## ANXA11 – Annexin A11 in Homo sapiens [P50995] (entries 1 to 266 of 1331)

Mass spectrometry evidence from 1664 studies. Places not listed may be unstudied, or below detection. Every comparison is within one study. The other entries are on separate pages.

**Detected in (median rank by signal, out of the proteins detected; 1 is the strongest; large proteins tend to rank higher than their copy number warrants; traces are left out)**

  anterior lens capsule  rank 100 of 5500 (1 study)
  adipose tissue mast cells  rank 92 of 3000 (1 study)
  skin mast cells  rank 100 of 2900 (1 study)
  white blood cells  rank 98 of 2100 (2 studies, 80 to 120)
  skin-derived mast cells  rank 140 of 4100 (1 study)
  neutrophils  rank 120 of 2900 (5 studies, 110 to 150)
  placenta barrier model  rank 190 of 7000 (1 study)
  peripheral blood AML blasts  rank 170 of 5500 (1 study)
  ocular surface  rank 94 of 1600 (1 study)
  THP-1 cells (Homo sapiens with Mycobacterium marinum)  rank 130 of 3100 (1 study)
  HCA2 fibroblasts  rank 110 of 2000 (1 study)
  monocyte-derived mature dendritic cells (Homo sapiens with Human alphaherpesvirus 2)  rank 150 of 3900 (1 study)
  chronic lymphocytic leukemia cells  rank 150 of 3800 (3 studies, 130 to 210)
  monocyte-derived mature dendritic cells  rank 150 of 3900 (1 study)
  mature monocyte-derived dendritic cells (Homo sapiens with human herpesvirus 1)  rank 150 of 3800 (1 study)
  THP-1 macrophages (Homo sapiens with Vaccinia virus)  rank 210 of 7200 (1 study)
  tumor-associated macrophages  rank 170 of 4700 (2 studies, 130 to 210)
  blood neutrophils  rank 150 of 3500 (10 studies, middle half 120 to 170)
  mature monocyte-derived dendritic cells  rank 160 of 3800 (1 study)
  naive T cells  rank 190 of 5400 (1 study)
  occipital artery  rank 170 of 4200 (1 study)
  CD4+CCR6+ T cells  rank 190 of 5000 (1 study)
  low-density neutrophils  rank 150 of 3200 (1 study)
  PC-3 cells  rank 200 of 5200 (11 studies, middle half 170 to 220)
  vertebra bone marrow  rank 200 of 5400 (1 study)
  MFM223 and MDA-MB-231 cells  rank 230 of 6900 (1 study)
  monocyte-derived mature dendritic cells (Homo sapiens with Human alphaherpesvirus 1)  rank 180 of 3900 (1 study)
  OVSAHO cells  rank 200 of 5000 (1 study)
  monocyte-derived macrophages  rank 180 of 3900 (10 studies, middle half 140 to 300)
  iPSC-derived cardioids  rank 200 of 4600 (1 study)
  pancreatic tumor epithelium  rank 170 of 3200 (1 study)
  mesangial cells  rank 250 of 6800 (1 study)
  pelvis  rank 230 of 5400 (1 study)
  small airway  rank 160 of 2600 (1 study)
  temporal artery  rank 200 of 4200 (1 study)
  AsPC-1 cells  rank 200 of 4000 (3 studies, 140 to 340)
  memory T cells  rank 240 of 5500 (1 study)
  vertebra  rank 240 of 5700 (1 study)
  peripheral blood mononuclear cells  rank 250 of 5900 (5 studies, 73 to 320)
  tear fluid  rank 160 of 2400 (7 studies, 140 to 380)
  cholangiocytes  rank 280 of 7500 (1 study)
  peripheral blood leukemia cells  rank 240 of 5600 (3 studies, 220 to 430)
  RPMI-8226 cells  rank 240 of 4900 (3 studies, 230 to 450)
  thoracic aorta  rank 280 of 6800 (1 study)
  MD55A3 cells  rank 300 of 7700 (1 study)
  honeycomb cyst airway  rank 210 of 3500 (1 study)
  cancer-associated fibroblasts  rank 290 of 6700 (2 studies, 180 to 400)
  Capan-2 cells  rank 210 of 3700 (2 studies, 180 to 250)
  Calu-3 cells  rank 300 of 7400 (2 studies, 130 to 480)
  OE33 cells  rank 240 of 4600 (2 studies, 170 to 300)
  gingival fibroblasts (Homo sapiens with Human alphaherpesvirus 1)  rank 260 of 5200 (1 study)
  enteroids  rank 280 of 6300 (1 study)
  KM12C cells  rank 300 of 6800 (1 study)
  mature monocyte-derived dendritic cells (Homo sapiens with human herpesvirus 2)  rank 220 of 3800 (1 study)
  dental pulp stem cells  rank 240 of 4400 (1 study)
  bronchial epithelial cells (Homo sapiens with Severe acute respiratory syndrome coronavirus 2)  rank 270 of 5400 (1 study)
  Calu-3 cells (Homo sapiens with Severe acute respiratory syndrome coronavirus 2)  rank 310 of 7400 (4 studies, 140 to 450)
  left atrium  rank 270 of 5300 (1 study)
  low-grade serous ovarian carcinoma cell lines  rank 280 of 5500 (1 study)
  intestinal organoid monolayers (Homo sapiens with microbial community)  rank 300 of 6300 (1 study)
  SaOS-2 cells  rank 280 of 5400 (2 studies, 220 to 340)
  HFFF-TERT fibroblasts (Homo sapiens with human cytomegalovirus)  rank 290 of 5800 (1 study)
  right atrium  rank 280 of 5200 (2 studies, 260 to 290)
  PSN1 cells  rank 360 of 8900 (1 study)
  uterine fluid  rank 190 of 2400 (1 study)
  CD4+ T cells  rank 280 of 5200 (4 studies, 200 to 1200)
  SNU-387 cells  rank 310 of 6300 (2 studies, 200 to 410)
  luminal progenitor cells  rank 300 of 5800 (1 study)
  osteoblasts  rank 330 of 7100 (1 study)
  CFPAC-1 cells  rank 190 of 2300 (1 study)
  skull bone marrow  rank 260 of 4300 (1 study)
  bronchial epithelial cells (Homo sapiens with Severe acute respiratory syndrome-related coronavirus)  rank 290 of 5400 (1 study)
  skin fibroblasts  rank 260 of 4100 (9 studies, middle half 250 to 320)
  air-liquid interface bronchial epithelial cultures (Homo sapiens with Rhinovirus C)  rank 180 of 1900 (1 study)
  pericytes (Homo sapiens with Human immunodeficiency virus 1 with Severe acute respiratory syndrome coronavirus 2)  rank 330 of 6500 (1 study)
  thymus  rank 220 of 3100 (1 study)
  epithelium overlying fibroblastic foci  rank 210 of 2500 (1 study)
  Hs 766T cells  rank 220 of 2700 (1 study)
  umbilical cord blood  rank 200 of 2200 (1 study)
  OE19 cells  rank 240 of 3200 (1 study)
  IMR-90 cells  rank 360 of 7500 (1 study)
  astrocytes (Homo sapiens with Human immunodeficiency virus 1 with Severe acute respiratory syndrome coronavirus 2)  rank 320 of 5600 (1 study)
  intestinal epithelial cell monolayers  rank 310 of 5500 (1 study)
  Burkitt lymphoma tumor  rank 300 of 4900 (1 study)
  pericytes (Homo sapiens with Severe acute respiratory syndrome coronavirus 2)  rank 340 of 6500 (1 study)
  ovarian carcinoma  rank 290 of 4400 (1 study)
  pericytes  rank 350 of 6500 (1 study)
  astrocytes (Homo sapiens with Severe acute respiratory syndrome coronavirus 2)  rank 330 of 5600 (1 study)
  PL45 cells  rank 220 of 2500 (1 study)
  bronchial epithelial cells  rank 300 of 4600 (2 studies, 180 to 410)
  HPAC cells  rank 290 of 4300 (2 studies, 250 to 330)
  skin organoid epidermis  rank 370 of 7100 (1 study)
  COR-L24 cells  rank 410 of 8500 (1 study)
  lung airway cells  rank 170 of 1500 (1 study)
  induced regulatory T cells  rank 260 of 3500 (1 study)
  MNT-1 cells  rank 350 of 5800 (2 studies, 200 to 500)
  microglia  rank 390 of 7200 (1 study)
  HEK293A cells  rank 300 of 4400 (1 study)
  sweat  rank 140 of 920 (2 studies)
  pelvis bone marrow  rank 340 of 5500 (1 study)
  PC-3 and PC-3M cells  rank 240 of 2600 (1 study)
  colon goblet cells  rank 390 of 6800 (1 study)
  dentate gyrus  rank 330 of 4900 (1 study)
  myocardium  rank 250 of 2800 (1 study)
  synovial membrane  rank 400 of 7000 (1 study)
  infrarenal aorta  rank 230 of 2300 (1 study)
  dermal fibroblasts  rank 350 of 5300 (10 studies, middle half 310 to 550)
  AML blasts  rank 370 of 5800 (2 studies, 310 to 430)
  jejunal enteroids  rank 400 of 6700 (1 study)
  AGS cells  rank 350 of 5300 (3 studies, 260 to 410)
  pancreatic tumor  rank 350 of 5100 (4 studies, 210 to 640)
  SNU-423 cells  rank 400 of 6600 (1 study)
  craniopharyngioma  rank 300 of 3600 (1 study)
  BJ-5ta cells  rank 400 of 6400 (1 study)
  pancreatic cancer cell lines  rank 300 of 3500 (1 study)
  lung adenocarcinoma cells  rank 380 of 5600 (3 studies, 320 to 410)
  iris  rank 260 of 2800 (1 study)
  SKM-1 cells  rank 390 of 6000 (1 study)
  pancreatic cancer cells  rank 400 of 6300 (3 studies, 200 to 410)
  H292 cells  rank 210 of 1700 (1 study)
  iPSC-derived macrophages  rank 340 of 4500 (4 studies, 140 to 630)
  OCI-Ly1 cells  rank 460 of 7900 (1 study)
  macrophages  rank 310 of 3600 (2 studies, 180 to 440)
  heart left ventricle  rank 290 of 3100 (5 studies, 200 to 400)
  MKN45 cells  rank 260 of 2400 (1 study)
  regulatory T cells  rank 290 of 3100 (1 study)
  OPM-2 cells  rank 470 of 8100 (1 study)
  KG-1 cells  rank 410 of 6000 (1 study)
  kidney stone  rank 100 of 400 (1 study)
  pancreatic ductal adenocarcinoma xenograft (Homo sapiens with Mus musculus)  rank 280 of 2800 (1 study)
  OECM-1 cells  rank 430 of 6700 (1 study)
  interventricular septum  rank 390 of 5400 (1 study)
  CD3+ T cells  rank 300 of 3100 (1 study)
  right atrial appendage  rank 330 of 3900 (1 study)
  colorectal cancer organoids  rank 360 of 4600 (4 studies, 290 to 590)
  sputum  rank 250 of 2200 (2 studies, 91 to 410)
  LS1034 cells  rank 480 of 7900 (1 study)
  Flp-In T-REx 293 cells  rank 490 of 8300 (1 study)
  colorectal tumor  rank 340 of 4000 (5 studies, 200 to 830)
  HPAF-II cells  rank 280 of 2700 (3 studies, 200 to 440)
  MM.1S cells  rank 410 of 5600 (8 studies, middle half 300 to 450)
  femoral artery  rank 330 of 3600 (1 study)
  KM12 cells  rank 400 of 5500 (2 studies, 280 to 520)
  ABC-1 cells  rank 320 of 3300 (1 study)
  HMEC-1 cells  rank 320 of 3300 (1 study)
  ileum  rank 330 of 3500 (1 study)
  CD34+ hematopoietic stem/progenitor cells  rank 460 of 7000 (1 study)
  NIH:OVCAR-3 cells  rank 390 of 4900 (1 study)
  hepatic stellate cells  rank 440 of 6400 (1 study)
  CD8+ CAR-T cells  rank 440 of 6400 (1 study)
  KM12L4a cells  rank 420 of 5600 (1 study)
  KURAMOCHI cells  rank 400 of 5100 (1 study)
  THP-1 macrophages  rank 350 of 4000 (10 studies, middle half 290 to 460)
  gingival crevicular fluid (Homo sapiens with microbial community)  rank 280 of 2500 (1 study)
  mesenchymal stem cells  rank 390 of 4800 (4 studies, 320 to 1700)
  liver metastasis  rank 470 of 7000 (1 study)
  subcutaneous adipose tissue  rank 320 of 3100 (4 studies, 280 to 490)
  WPMY-1 cells  rank 310 of 3100 (1 study)
  placental villi (Homo sapiens with Zika virus)  rank 320 of 3200 (1 study)
  foreskin fibroblasts  rank 310 of 3000 (3 studies, 270 to 680)
  left ventricle  rank 400 of 5000 (5 studies, 240 to 610)
  H441 cells  rank 500 of 7600 (3 studies, 430 to 680)
  gastric tumor tissue immune cells  rank 230 of 1600 (1 study)
  ME-1 cells  rank 440 of 5800 (1 study)
  SW48 cells  rank 340 of 3400 (1 study)
  bone marrow mesenchymal stem cells  rank 370 of 4000 (3 studies, 320 to 1100)
  gastric tumor stroma  rank 230 of 1500 (1 study)
  HT-29 cells  rank 500 of 7100 (6 studies, 150 to 900)
  mitral valve  rank 320 of 3000 (1 study)
  vertebral bone marrow  rank 160 of 760 (1 study)
  nasal epithelium ALI culture  rank 390 of 4300 (1 study)
  HFFF2 cells  rank 480 of 6700 (1 study)
  LS180 cells  rank 620 of 11000 (1 study)
  KM12SM cells  rank 480 of 6700 (1 study)
  DKFZ-BT66 cells  rank 450 of 5700 (1 study)
  conventional CD4+ T cells  rank 320 of 3000 (1 study)
  valve interstitial cells  rank 520 of 7600 (1 study)
  ovarian tumor  rank 510 of 7300 (3 studies, 340 to 650)
  saliva (microbial community with Homo sapiens)  rank 210 of 1200 (2 studies, 92 to 330)
  PEO1 cells  rank 480 of 6300 (1 study)
  SUIT-2 cells  rank 300 of 2500 (1 study)
  CD8+ T cells  rank 290 of 2400 (4 studies, 180 to 320)
  RH36 cells  rank 400 of 4300 (1 study)
  cerebral thrombus  rank 140 of 530 (1 study)
  A549-hACE2 cells  rank 500 of 6700 (1 study)
  colon  rank 400 of 4300 (9 studies, middle half 340 to 540)
  Hs68 cells  rank 210 of 1200 (1 study)
  LX-2 cells  rank 530 of 7300 (2 studies, 470 to 590)
  monocytes  rank 330 of 2900 (4 studies, 290 to 530)
  T cells  rank 380 of 3700 (7 studies, 200 to 480)
  placental villi  rank 350 of 3200 (1 study)
  bone marrow stromal cells  rank 330 of 2800 (2 studies, 320 to 340)
  right ventricle myocardium  rank 320 of 2600 (1 study)
  middle temporal gyrus  rank 360 of 3200 (1 study)
  nasal epithelium ALI culture (Homo sapiens with Severe acute respiratory syndrome coronavirus 2)  rank 410 of 4300 (1 study)
  peripheral blood leukocytes  rank 400 of 4100 (1 study)
  NCI-H292 cells  rank 280 of 2000 (1 study)
  NB1 cells  rank 580 of 8300 (2 studies, 500 to 660)
  monocytes (Homo sapiens with Zika virus)  rank 340 of 2800 (1 study)
  EGI-1 cells  rank 490 of 5800 (1 study)
  A549-hACE2 cells (Homo sapiens with Severe acute respiratory syndrome coronavirus 2)  rank 520 of 6700 (1 study)
  OVCAR-3 cells  rank 550 of 7300 (3 studies, 540 to 1200)
  92-1 cells  rank 350 of 2900 (1 study)
  ileal surface epithelium  rank 210 of 1100 (1 study)
  SK-OV-3 cells  rank 400 of 3900 (5 studies, 350 to 640)
  CD4+ CAR-T cells  rank 460 of 5100 (1 study)
  trophoblast stem cells  rank 470 of 5200 (2 studies, 310 to 630)
  HL-60 cells  rank 440 of 4600 (6 studies, 190 to 1400)
  gastric tumor tissue  rank 250 of 1500 (1 study)
  transplanted colon organoids  rank 450 of 4700 (1 study)
  esophagus  rank 340 of 2800 (6 studies, 220 to 690)
  HFF-1 cells  rank 450 of 4700 (4 studies, 370 to 610)
  SW1990 cells  rank 550 of 7000 (1 study)
  exocrine pancreas parenchyma  rank 330 of 2500 (1 study)
  leukemic stem/progenitor cells  rank 590 of 7800 (1 study)
  SK-MEL-28 cells  rank 560 of 7000 (2 studies, 530 to 590)
  AC16 cells (Homo sapiens with Severe acute respiratory syndrome coronavirus 2)  rank 440 of 4400 (1 study)
  cartilage chondrocytes  rank 380 of 3100 (1 study)
  dermis  rank 320 of 2300 (3 studies, 230 to 550)
  pancreatic tumor stroma  rank 300 of 1900 (1 study)
  MOLT-4 cells  rank 510 of 5600 (2 studies, 480 to 540)
  visceral adipose tissue  rank 320 of 2300 (3 studies, 310 to 710)
  WI-38 cells  rank 340 of 2500 (1 study)
  activated CD4+ T cells  rank 400 of 3400 (1 study)
  SW480 cells  rank 550 of 6500 (9 studies, middle half 410 to 930)
  Caco-2 cells (Homo sapiens with Severe acute respiratory syndrome coronavirus 2)  rank 490 of 5100 (4 studies, 340 to 610)
  sensorimotor cortex  rank 390 of 3200 (1 study)
  endometrial organoids  rank 220 of 1100 (1 study)
  Panc-1 cells  rank 530 of 5900 (7 studies, 350 to 1100)
  A-498 cells  rank 590 of 7400 (1 study)
  colon mucosa  rank 420 of 3700 (4 studies, 240 to 720)
  colon submucosa/wall  rank 380 of 3000 (1 study)
  hepatocyte-like cells  rank 400 of 3300 (1 study)
  naive B cells  rank 400 of 3300 (2 studies, 260 to 540)
  hCMEC/D3 cells  rank 520 of 5500 (2 studies, 500 to 540)
  H4 cells  rank 500 of 5100 (1 study)
  HFF-1 cells (Homo sapiens with Monkeypox virus)  rank 390 of 3000 (1 study)
  carotid atherosclerotic plaque  rank 390 of 3000 (2 studies, 250 to 520)
  pleura  rank 520 of 5500 (1 study)
  hTERT RPE-1 cells  rank 600 of 7100 (3 studies, 300 to 990)
  UPMM3 cells  rank 400 of 3200 (1 study)
  meibomian gland carcinoma cells  rank 430 of 3800 (1 study)
  SW620 cells  rank 500 of 5000 (6 studies, 310 to 870)
  left ventricle myocardium  rank 360 of 2700 (3 studies, 230 to 390)
  sonicate fluid  rank 370 of 2700 (1 study)
  kidney tubules  rank 500 of 5000 (1 study)
  platelets  rank 410 of 3300 (6 studies, 320 to 760)
  cervical squamous cell carcinoma cells  rank 570 of 6300 (1 study)
  olfactory neuroepithelial cells  rank 390 of 2900 (1 study)
  lung alveoli  rank 290 of 1700 (1 study)
  UPMM2 cells  rank 390 of 3000 (1 study)
  choroid plexus organoids  rank 570 of 6300 (1 study)
  circulating osteoprogenitor cells  rank 390 of 2900 (1 study)
  heart  rank 350 of 2400 (6 studies, 310 to 630)
  pancreatic stellate cells  rank 370 of 2600 (2 studies, 270 to 480)
  ovarian clear cell carcinoma cells  rank 570 of 6100 (1 study)
  astrocytes  rank 460 of 4000 (3 studies, 420 to 550)
  CaOV3 cells  rank 520 of 5000 (1 study)
  SK-BR-3 cells  rank 550 of 5600 (3 studies, 430 to 830)
  A549 cells  rank 580 of 6200 (33 studies, middle half 490 to 750)
  bone marrow  rank 460 of 3800 (2 studies, 360 to 560)
  SKOV3-IP1 cells  rank 590 of 6300 (1 study)
  RD cells  rank 650 of 7700 (2 studies, 630 to 670)
  vagina (microbial community with Homo sapiens)  rank 170 of 520 (1 study)
  OV231 cells  rank 630 of 7200 (1 study)
  DU145 cells  rank 590 of 6200 (2 studies, 580 to 590)